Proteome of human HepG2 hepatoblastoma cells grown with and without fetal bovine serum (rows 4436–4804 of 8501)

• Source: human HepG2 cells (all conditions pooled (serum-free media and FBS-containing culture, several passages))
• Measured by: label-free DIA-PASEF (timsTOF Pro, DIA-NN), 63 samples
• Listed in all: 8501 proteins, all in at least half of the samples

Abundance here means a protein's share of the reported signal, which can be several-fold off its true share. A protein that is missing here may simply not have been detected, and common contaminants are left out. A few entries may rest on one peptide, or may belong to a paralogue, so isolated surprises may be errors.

F-box only protein 38 (FBXO38): 26 ppm; RNA polymerase II-associated protein 1 (RPAP1): 26 ppm; Serine/threonine-protein kinase Chk2 (CHEK2): 26 ppm; Glycerate kinase (GLYCTK): 26 ppm; Spermatogenesis-defective protein 39 homolog (VIPAS39): 26 ppm; DnaJ homolog subfamily C member 25 (DNAJC25): 26 ppm; Brefeldin A-inhibited guanine nucleotide-exchange protein 1 (ARFGEF1): 26 ppm; Zinc finger protein 593 (ZNF593): 26 ppm; ER membrane protein complex subunit 5 (MMGT1): 26 ppm; Transcriptional enhancer factor TEF-5 (TEAD3): 26 ppm; Receptor-type tyrosine-protein phosphatase F (PTPRF): 26 ppm; WAS/WASL-interacting protein family member 2 (WIPF2): 26 ppm; Mothers against decapentaplegic homolog 4 (SMAD4): 26 ppm; tRNA endonuclease ANKZF1 (ANKZF1): 26 ppm; Sorting nexin-11 (SNX11): 26 ppm, seen in 62 of 63; Cyclin-dependent kinase 7 (CDK7): 26 ppm; Aftiphilin (AFTPH): 26 ppm; Distal membrane-arm assembly complex protein 2 (DMAC2): 26 ppm; CD320 antigen (CD320): 26 ppm; Protein Wiz (WIZ): 26 ppm; Protein bicaudal D homolog 2 (BICD2): 26 ppm; COMM domain-containing protein 3 (COMMD3): 26 ppm; 5-taurinomethyluridine-[tRNA] synthase subunit MTO1, mitochondrial (MTO1): 26 ppm.
Probable ATP-dependent RNA helicase DHX40 (DHX40): 26 ppm; Nuclear envelope pore membrane protein POM 121C (POM121C): 25 ppm; LanC-like protein 2 (LANCL2): 25 ppm; Tyrosine-protein phosphatase non-receptor type 2 (PTPN2): 25 ppm; AT-rich interactive domain-containing protein 3B (ARID3B): 25 ppm; Cytochrome P450 7A1 (CYP7A1): 25 ppm, seen in 45 of 63; Sentrin-specific protease 3 (SENP3): 25 ppm; ATP-dependent RNA helicase homolog DQX1 (DQX1): 25 ppm; Ubiquitin carboxyl-terminal hydrolase 47 (USP47): 25 ppm; Ribonuclease H2 subunit A (RNASEH2A): 25 ppm; Mitogen-activated protein kinase 13 (MAPK13): 25 ppm; Serine/threonine-protein kinase/endoribonuclease IRE1 (ERN1): 25 ppm; 5'(3')-deoxyribonucleotidase, cytosolic type (NT5C): 25 ppm; PHD and RING finger domain-containing protein 1 (PHRF1): 25 ppm; tRNA (guanine(6)-N(2))-methyltransferase THUMP3 (THUMPD3): 25 ppm; Probable ATP-dependent RNA helicase DHX34 (DHX34): 25 ppm; Formin-binding protein 1-like (FNBP1L): 25 ppm; KN motif and ankyrin repeat domain-containing protein 1 (KANK1): 25 ppm; Protein EFR3 homolog A (EFR3A): 25 ppm; Protein PAXX (PAXX): 25 ppm; BCAS3 microtubule associated cell migration factor (BCAS3): 25 ppm; Vacuolar protein sorting-associated protein 33A (VPS33A): 25 ppm; Nucleolar protein 8 (NOL8): 25 ppm.
POZ-, AT hook-, and zinc finger-containing protein 1 (PATZ1): 25 ppm; Dolichyl pyrophosphate Man9GlcNAc2 alpha-1,3-glucosyltransferase (ALG6): 25 ppm; Macoilin (MACO1): 25 ppm; Glutathione S-transferase C-terminal domain-containing protein (GSTCD): 25 ppm; Matrix metalloproteinase-14 (MMP14): 25 ppm; Pecanex-like protein 3 (PCNX3): 25 ppm; Mitochondrial assembly of ribosomal large subunit protein 1 (MALSU1): 25 ppm, seen in 62 of 63; Zinc finger MYM-type protein 3 (ZMYM3): 25 ppm; Malonyl-CoA decarboxylase, mitochondrial (MLYCD): 25 ppm; Nuclear exosome regulator NRDE2 (NRDE2): 25 ppm; Protein enabled homolog (ENAH): 25 ppm; Complex I assembly factor TMEM126B, mitochondrial (TMEM126B): 25 ppm; Tyrosyl-DNA phosphodiesterase 1 (TDP1): 25 ppm; Protein FAM118A (FAM118A): 25 ppm; Synaptojanin-2 (SYNJ2): 25 ppm; Solute carrier family 35 member E3 (SLC35E3): 25 ppm; Golgi reassembly-stacking protein 1 (GORASP1): 25 ppm; Mitochondrial import inner membrane translocase subunit Tim21 (TIMM21): 25 ppm; Arginine/serine-rich coiled-coil protein 2 (RSRC2): 25 ppm; CKLF-like MARVEL transmembrane domain-containing protein 3 (CMTM3): 25 ppm; Transmembrane protein 135 (TMEM135): 25 ppm; MAGUK p55 subfamily member 7 (MPP7): 25 ppm; Lysophosphatidylcholine acyltransferase 2 (LPCAT2): 25 ppm.
Ceruloplasmin (CP): 25 ppm; Dynamin-3 (DNM3): 25 ppm; E3 ubiquitin-protein ligase UHRF1 (UHRF1): 25 ppm; 7-methylguanosine phosphate-specific 5'-nucleotidase (NT5C3B): 25 ppm; CBP80/20-dependent translation initiation factor (CTIF): 25 ppm; Sulfite oxidase, mitochondrial (SUOX): 25 ppm; Protein phosphatase PTC7 homolog (PPTC7): 25 ppm; D-glutamate cyclase, mitochondrial (DGLUCY): 25 ppm; Transcription initiation factor TFIID subunit 2 (TAF2): 25 ppm; N-glycosylase/DNA lyase (OGG1): 25 ppm; Zinc finger protein 768 (ZNF768): 25 ppm; Protein FMC1 homolog (FMC1): 25 ppm; Ceramide synthase 6 (CERS6): 25 ppm; Insulin receptor (INSR): 25 ppm; Vacuolar-sorting protein SNF8 (SNF8): 25 ppm; TATA-box-binding protein (TBP): 25 ppm; Rho GTPase-activating protein 5 (ARHGAP5): 25 ppm; Coiled-coil domain-containing protein 12 (CCDC12): 25 ppm; Intron Large complex component GCFC2 (GCFC2): 25 ppm; Calcium uptake protein 2, mitochondrial (MICU2): 25 ppm; Cell division cycle protein 16 homolog (CDC16): 25 ppm; RNA-binding protein 47 (RBM47): 25 ppm; Carbohydrate sulfotransferase 14 (CHST14): 25 ppm.
Solute carrier family 12 member 9 (SLC12A9): 25 ppm; Nebulin (NEB): 25 ppm, seen in 57 of 63; Cardiolipin synthase (CMP-forming) (CRLS1): 25 ppm; Exostosin-like 2 (EXTL2): 25 ppm; Endoplasmic reticulum aminopeptidase 2 (ERAP2): 25 ppm; Large ribosomal subunit protein mL52 (MRPL52): 25 ppm; Vacuolar protein sorting-associated protein 16 homolog (VPS16): 25 ppm; Protein canopy homolog 4 (CNPY4): 25 ppm; Solute carrier family 2, facilitated glucose transporter member 2 (SLC2A2): 25 ppm; Interferon-related developmental regulator 2 (IFRD2): 25 ppm; GRIP1-associated protein 1 (GRIPAP1): 25 ppm; Cyclin-dependent kinase 13 (CDK13): 25 ppm; Integral membrane protein 2B (ITM2B): 25 ppm; Olfactomedin-like protein 2B (OLFML2B): 25 ppm, seen in 57 of 63; Selenoprotein K (SELENOK): 25 ppm; PHD finger protein 10 (PHF10): 25 ppm; Protein furry homolog-like (FRYL): 25 ppm; Ran-binding protein 10 (RANBP10): 25 ppm; DnaJ homolog subfamily C member 1 (DNAJC1): 25 ppm; Transcription initiation factor TFIID subunit 4 (TAF4): 25 ppm; Histone acetyltransferase KAT7 (KAT7): 25 ppm; Proprotein convertase subtilisin/kexin type 6 (PCSK6): 25 ppm; Guanine nucleotide-binding protein G(i) subunit alpha-1 (GNAI1): 25 ppm.
Protein TMED8 (TMED8): 25 ppm; Serine palmitoyltransferase 2 (SPTLC2): 24 ppm; Reticulophagy regulator 2 (RETREG2): 24 ppm; Histone acetyltransferase KAT8 (KAT8): 24 ppm; Protein KHNYN (KHNYN): 24 ppm; Nuclear factor of activated T-cells 5 (NFAT5): 24 ppm; Protein UXT (UXT): 24 ppm; Transmembrane protein 87B (TMEM87B): 24 ppm; Intersectin-1 (ITSN1): 24 ppm; Charged multivesicular body protein 3 (CHMP3): 24 ppm; TBC1 domain family member 17 (TBC1D17): 24 ppm; G-protein coupled receptor family C group 5 member C (GPRC5C): 24 ppm; Protein N-terminal asparagine amidohydrolase (NTAN1): 24 ppm; Peroxisomal targeting signal 1 receptor (PEX5): 24 ppm; RING-type E3 ubiquitin-protein ligase PPIL2 (PPIL2): 24 ppm; Menin (MEN1): 24 ppm; Caspase recruitment domain-containing protein 19 (CARD19): 24 ppm; Cleavage stimulation factor subunit 2 tau variant (CSTF2T): 24 ppm; Disintegrin and metalloproteinase domain-containing protein 17 (ADAM17): 24 ppm; ETS-related transcription factor Elf-1 (ELF1): 24 ppm; Thioredoxin reductase-like selenoprotein T (SELENOT): 24 ppm; Sulfotransferase 6B1 (SULT6B1): 24 ppm, seen in 55 of 63; Calpain-2 catalytic subunit (CAPN2): 24 ppm.
Aryl hydrocarbon receptor (AHR): 24 ppm; SWI/SNF-related matrix-associated actin-dependent regulator of chromatin subfamily A member 2 (SMARCA2): 24 ppm; Extracellular matrix organizing protein FRAS1 (FRAS1): 24 ppm; Ceramide transfer protein (CERT1): 24 ppm; TSC22 domain family protein 1 (TSC22D1): 24 ppm; Telomere length regulation protein TEL2 homolog (TELO2): 24 ppm; Syntaxin-binding protein 4 (STXBP4): 24 ppm; Complement factor B (CFB): 24 ppm; Exopolyphosphatase PRUNE1 (PRUNE1): 24 ppm; Starch-binding domain-containing protein 1 (STBD1): 24 ppm; Dymeclin (DYM): 24 ppm; Acyl-coenzyme A thioesterase MBLAC2 (MBLAC2): 24 ppm; Tetratricopeptide repeat protein 13 (TTC13): 24 ppm; Mismatch repair endonuclease PMS2 (PMS2): 24 ppm; Protein S100-A4 (S100A4): 24 ppm; General transcription factor IIH subunit 1 (GTF2H1): 24 ppm; Protein virilizer homolog (VIRMA): 24 ppm; Transcription initiation factor TFIID subunit 6 (TAF6): 24 ppm; DNA polymerase delta subunit 3 (POLD3): 24 ppm; Cytochrome c oxidase assembly protein COX14 (COX14): 24 ppm, seen in 62 of 63; TBC1 domain family member 22A (TBC1D22A): 24 ppm; Kinesin-like protein KIF11 (KIF11): 24 ppm; Plasminogen activator inhibitor 1 (SERPINE1): 24 ppm.
Paralemmin-3 (PALM3): 24 ppm; Shiftless antiviral inhibitor of ribosomal frameshifting protein (SHFL): 24 ppm; GA-binding protein alpha chain (GABPA): 24 ppm; Ubiquitin carboxyl-terminal hydrolase 36 (USP36): 24 ppm; Transcription initiation factor TFIID subunit 12 (TAF12): 24 ppm; Anaphase-promoting complex subunit 5 (ANAPC5): 24 ppm; Splicing factor 3B subunit 5 (SF3B5): 24 ppm; GDP-fucose transporter 1 (SLC35C1): 24 ppm, seen in 62 of 63; FHF complex subunit HOOK-interacting protein 1A (FHIP1A): 24 ppm, seen in 36 of 63; Large ribosomal subunit protein mL42 (MRPL42): 24 ppm; Transcription termination factor 3, mitochondrial (MTERF3): 24 ppm; Vesicle transport protein USE1 (USE1): 24 ppm; Sterol regulatory element-binding protein cleavage-activating protein (SCAP): 24 ppm; Gamma-aminobutyric acid receptor-associated protein-like 2 (GABARAPL2): 24 ppm; Inhibitor of nuclear factor kappa-B kinase subunit beta (IKBKB): 24 ppm; Protein ITPRID2 (ITPRID2): 24 ppm; COMM domain-containing protein 7 (COMMD7): 24 ppm; Serine/threonine-protein kinase Nek7 (NEK7): 24 ppm; Constitutive coactivator of peroxisome proliferator-activated receptor gamma (FAM120B): 24 ppm; 5'-3' exoribonuclease 1 (XRN1): 24 ppm; Short transient receptor potential channel 4-associated protein (TRPC4AP): 24 ppm; Torsin-2A (TOR2A): 24 ppm; Protein KRI1 homolog (KRI1): 24 ppm.
Pumilio homolog 2 (PUM2): 24 ppm; Mitochondrial 10-formyltetrahydrofolate dehydrogenase (ALDH1L2): 24 ppm; Non-receptor tyrosine-protein kinase TYK2 (TYK2): 24 ppm; Plexin-A1 (PLXNA1): 24 ppm; FRAS1-related extracellular matrix protein 1 (FREM1): 24 ppm; Dynein axonemal heavy chain 8 (DNAH8): 24 ppm; SLIT-ROBO Rho GTPase-activating protein 2 (SRGAP2): 24 ppm; Dedicator of cytokinesis protein 1 (DOCK1): 24 ppm; Mediator of RNA polymerase II transcription subunit 12 (MED12): 24 ppm; Proton-coupled zinc antiporter SLC30A9, mitochondrial (SLC30A9): 24 ppm; NADH dehydrogenase [ubiquinone] 1 subunit C1, mitochondrial (NDUFC1): 24 ppm, seen in 62 of 63; E3 SUMO-protein ligase ZBED1 (ZBED1): 24 ppm; Dynein axonemal heavy chain 6 (DNAH6): 24 ppm; Rab11 family-interacting protein 3 (RAB11FIP3): 23 ppm; Endoplasmic reticulum mannosyl-oligosaccharide 1,2-alpha-mannosidase (MAN1B1): 23 ppm; Guanylate kinase (GUK1): 23 ppm; Protein phosphatase 1H (PPM1H): 23 ppm; DNA polymerase epsilon catalytic subunit A (POLE): 23 ppm; Matrilin-3 (MATN3): 23 ppm; RAB11-binding protein RELCH (RELCH): 23 ppm; 5'-AMP-activated protein kinase catalytic subunit alpha-2 (PRKAA2): 23 ppm; Coiled-coil domain-containing protein 50 (CCDC50): 23 ppm; Ankycorbin (RAI14): 23 ppm.
Secernin-2 (SCRN2): 23 ppm; DCN1-like protein 3 (DCUN1D3): 23 ppm; Peptidyl-tRNA hydrolase (PTRH1): 23 ppm; Ankyrin repeat domain-containing protein 54 (ANKRD54): 23 ppm; Ubiquitin-conjugating enzyme E2 R2 (UBE2R2): 23 ppm; Protein tweety homolog 3 (TTYH3): 23 ppm; RNA binding protein fox-1 homolog 2 (RBFOX2): 23 ppm; Kelch domain-containing protein 7B (KLHDC7B): 23 ppm, seen in 61 of 63; Origin recognition complex subunit 4 (ORC4): 23 ppm; Signal-induced proliferation-associated protein 1 (SIPA1): 23 ppm; Interferon-induced protein with tetratricopeptide repeats 5 (IFIT5): 23 ppm; Exocyst complex component 6 (EXOC6): 23 ppm; Caspase recruitment domain-containing protein 9 (CARD9): 23 ppm; Apoptosis-associated speck-like protein containing a CARD (PYCARD): 23 ppm; Tumor necrosis factor receptor superfamily member 5 (CD40): 23 ppm; tRNA (uracil-5-)-methyltransferase homolog A (TRMT2A): 23 ppm; m7GpppN-mRNA hydrolase (DCP2): 23 ppm; mRNA decay activator protein ZFP36L2 (ZFP36L2): 23 ppm; Myosin phosphatase Rho-interacting protein (MPRIP): 23 ppm; Cytoplasmic protein NCK2 (NCK2): 23 ppm; MAP7 domain-containing protein 2 (MAP7D2): 23 ppm; MAU2 chromatid cohesion factor homolog (MAU2): 23 ppm; Phytanoyl-CoA dioxygenase, peroxisomal (PHYH): 23 ppm.
Ubiquitin-conjugating enzyme E2 Q1 (UBE2Q1): 23 ppm; FLYWCH family member 2 (FLYWCH2): 23 ppm; Microprocessor complex subunit DGCR8 (DGCR8): 23 ppm; Cytosolic iron-sulfur assembly component 2A (CIAO2A): 23 ppm; E3 ubiquitin-protein ligase RING2 (RNF2): 23 ppm; BEN domain-containing protein 3 (BEND3): 23 ppm; Vacuolar protein sorting-associated protein 28 homolog (VPS28): 23 ppm; Dehydrodolichyl diphosphate synthase complex subunit DHDDS (DHDDS): 23 ppm; Isoamyl acetate-hydrolyzing esterase 1 homolog (IAH1): 23 ppm; Microtubule cross-linking factor 2 (MTCL2): 23 ppm; Myeloid differentiation primary response protein MyD88 (MYD88): 23 ppm; Transcriptional adapter 2-beta (TADA2B): 23 ppm; Tetratricopeptide repeat protein 19, mitochondrial (TTC19): 23 ppm; Rab5 GDP/GTP exchange factor (RABGEF1): 23 ppm; Membrane progestin receptor alpha (PAQR7): 23 ppm; Proline-rich protein PRCC (PRCC): 23 ppm; Vacuolar protein sorting-associated protein 33B (VPS33B): 23 ppm; Ribonucleoside-diphosphate reductase subunit M2 B (RRM2B): 23 ppm; Actin-related protein 5 (ACTR5): 23 ppm; Target of rapamycin complex subunit LST8 (MLST8): 23 ppm; U8 snoRNA-decapping enzyme (NUDT16): 23 ppm; ADP-ribosylation factor-binding protein GGA1 (GGA1): 23 ppm; Ras-related protein Rab-43 (RAB43): 23 ppm.
TBC1 domain family member 20 (TBC1D20): 23 ppm; DNA repair protein XRCC4 (XRCC4): 23 ppm; tRNA (cytosine(72)-C(5))-methyltransferase NSUN6 (NSUN6): 23 ppm; Arginyl-tRNA--protein transferase 1 (ATE1): 23 ppm; Ubiquitin carboxyl-terminal hydrolase 21 (USP21): 23 ppm, seen in 59 of 63; Major prion protein (PRNP): 23 ppm; SUN domain-containing protein 1 (SUN1): 23 ppm; Histone-lysine N-methyltransferase EZH2 (EZH2): 23 ppm; Secretion-regulating guanine nucleotide exchange factor (SERGEF): 23 ppm; ATP-binding cassette sub-family C member 4 (ABCC4): 23 ppm; Rhophilin-2 (RHPN2): 23 ppm; Thioredoxin domain-containing protein 15 (TXNDC15): 23 ppm; Polycomb group RING finger protein 2 (PCGF2): 23 ppm; Ras-related protein Rab-27A (RAB27A): 23 ppm; Leukocyte receptor cluster member 8 (LENG8): 23 ppm; Peptidyl-prolyl cis-trans isomerase FKBP7 (FKBP7): 23 ppm; Protein prenyltransferase alpha subunit repeat-containing protein 1 (PTAR1): 23 ppm; Discoidin, CUB and LCCL domain-containing protein 1 (DCBLD1): 23 ppm; DNA mismatch repair protein Msh3 (MSH3): 23 ppm; Syntaxin-16 (STX16): 23 ppm; Ubiquitin-conjugating enzyme E2 E3 (UBE2E3): 23 ppm; Bcl-2-related ovarian killer protein (BOK): 23 ppm; Filamin A-interacting protein 1-like (FILIP1L): 23 ppm.
Protein TANC1 (TANC1): 23 ppm; ATP-dependent RNA helicase DDX55 (DDX55): 23 ppm; TELO2-interacting protein 1 homolog (TTI1): 23 ppm; DNA-directed RNA polymerase III subunit RPC3 (POLR3C): 23 ppm; Ribonuclease P protein subunit p40 (RPP40): 23 ppm; TM2 domain-containing protein 1 (TM2D1): 23 ppm; Deoxyguanosine kinase, mitochondrial (DGUOK): 23 ppm; Ribosomal protein S6 kinase beta-1 (RPS6KB1): 23 ppm; Transcription initiation factor TFIID subunit 7 (TAF7): 23 ppm; Protein FAM185A (FAM185A): 23 ppm; Calcineurin B homologous protein 3 (TESC): 23 ppm; Anoctamin-10 (ANO10): 23 ppm; F-BAR and double SH3 domains protein 2 (FCHSD2): 23 ppm; Cytospin-A (SPECC1L): 23 ppm; Putative E3 ubiquitin-protein ligase UBR7 (UBR7): 23 ppm; Wings apart-like protein homolog (WAPL): 23 ppm; Serine/threonine-protein kinase N1 (PKN1): 23 ppm; Long-chain fatty acid transport protein 1 (SLC27A1): 23 ppm; Ribonuclease P protein subunit p21 (RPP21): 23 ppm; Protein CIP2A (CIP2A): 23 ppm; Type-1 angiotensin II receptor-associated protein (AGTRAP): 23 ppm; AP-1 complex subunit sigma-2 (AP1S2): 23 ppm; Arsenite methyltransferase (AS3MT): 23 ppm.
E3 ubiquitin-protein transferase RMND5A (RMND5A): 23 ppm; Serum paraoxonase/lactonase 3 (PON3): 23 ppm; Myb-related protein B (MYBL2): 23 ppm, seen in 47 of 63; General transcription factor IIH subunit 2-like protein (GTF2H2C): 23 ppm; Zinc finger protein 219 (ZNF219): 23 ppm; Phospholipid-transporting ATPase IH (ATP11A): 23 ppm; P2X purinoceptor 4 (P2RX4): 23 ppm; Wee1-like protein kinase (WEE1): 23 ppm; Iron-sulfur cluster assembly 1 homolog, mitochondrial (ISCA1): 22 ppm; Chondroitin sulfate synthase 2 (CHPF): 22 ppm; 3'-5' RNA helicase YTHDC2 (YTHDC2): 22 ppm; Methionine aminopeptidase 1D, mitochondrial (METAP1D): 22 ppm; Sodium- and chloride-dependent neutral and basic amino acid transporter B(0+) (SLC6A14): 22 ppm, seen in 60 of 63; SH3 domain-binding protein 1 (SH3BP1): 22 ppm; 12S rRNA N(4)-cytidine methyltransferase METTL15 (METTL15): 22 ppm; Cip1-interacting zinc finger protein (CIZ1): 22 ppm; Antiviral innate immune response receptor RIG-I (RIGI): 22 ppm; Galactose-1-phosphate uridylyltransferase (GALT): 22 ppm; Nucleotide triphosphate diphosphatase NUDT15 (NUDT15): 22 ppm; Osteopontin (SPP1): 22 ppm; Nuclear receptor-binding protein (NRBP1): 22 ppm; Myotubularin-related protein 5 (SBF1): 22 ppm; Rho guanine nucleotide exchange factor 6 (ARHGEF6): 22 ppm, seen in 62 of 63.
Torsin-1B (TOR1B): 22 ppm; Ubiquitin carboxyl-terminal hydrolase 48 (USP48): 22 ppm; E1A-binding protein p400 (EP400): 22 ppm; Protein SAAL1 (SAAL1): 22 ppm; Paxillin (PXN): 22 ppm; Protein C3orf33 (C3orf33): 22 ppm; Coronin-1A (CORO1A): 22 ppm; mRNA-decapping enzyme 1A (DCP1A): 22 ppm; CDKN2AIP N-terminal-like protein (CDKN2AIPNL): 22 ppm; Cell adhesion molecule CEACAM1 (CEACAM1): 22 ppm; Soluble calcium-activated nucleotidase 1 (CANT1): 22 ppm; PRKC apoptosis WT1 regulator protein (PAWR): 22 ppm; Ubiquitin carboxyl-terminal hydrolase 19 (USP19): 22 ppm; Alpha-galactosidase A (GLA): 22 ppm; Forkhead box protein K2 (FOXK2): 22 ppm; Inositol polyphosphate 5-phosphatase OCRL (OCRL): 22 ppm; Trimeric intracellular cation channel type B (TMEM38B): 22 ppm; ADP-ribosylation factor-like protein 5B (ARL5B): 22 ppm; Interferon-related developmental regulator 1 (IFRD1): 22 ppm; Ubiquitin domain-containing protein 1 (UBTD1): 22 ppm, seen in 62 of 63; Peroxisomal membrane protein PMP34 (SLC25A17): 22 ppm; DNA replication complex GINS protein SLD5 (GINS4): 22 ppm; Trafficking protein particle complex subunit 8 (TRAPPC8): 22 ppm.
Protein-glucosylgalactosylhydroxylysine glucosidase (PGGHG): 22 ppm, seen in 59 of 63; Transmembrane protein 237 (TMEM237): 22 ppm; Uridine-cytidine kinase 2 (UCK2): 22 ppm; Testis-specific Y-encoded-like protein 1 (TSPYL1): 22 ppm; MAP kinase-activated protein kinase 2 (MAPKAPK2): 22 ppm; Leucine-rich repeat flightless-interacting protein 2 (LRRFIP2): 22 ppm; Acyl-coenzyme A diphosphatase NUDT19 (NUDT19): 22 ppm; Cingulin (CGN): 22 ppm; Mediator of RNA polymerase II transcription subunit 25 (MED25): 22 ppm; M-phase phosphoprotein 6 (MPHOSPH6): 22 ppm; Carbonic anhydrase 13 (CA13): 22 ppm; Hypoxia-inducible factor 1-alpha inhibitor (HIF1AN): 22 ppm; Protein O-linked-mannose beta-1,4-N-acetylglucosaminyltransferase 2 (POMGNT2): 22 ppm; Centrosomal protein of 170 kDa protein B (CEP170B): 22 ppm; ADP-ribosylation factor-like protein 5A (ARL5A): 22 ppm; Centrosomal protein 43 (CEP43): 22 ppm; Nuclear receptor coactivator 6 (NCOA6): 22 ppm; BSD domain-containing protein 1 (BSDC1): 22 ppm; Alpha-catulin (CTNNAL1): 22 ppm; Integrator complex assembly factor BRAT1 (BRAT1): 22 ppm; Threonine aspartase 1 (TASP1): 22 ppm; p53 and DNA damage-regulated protein 1 (PDRG1): 22 ppm; Serine/threonine-protein kinase TBK1 (TBK1): 22 ppm.
Acylphosphatase-1 (ACYP1): 22 ppm.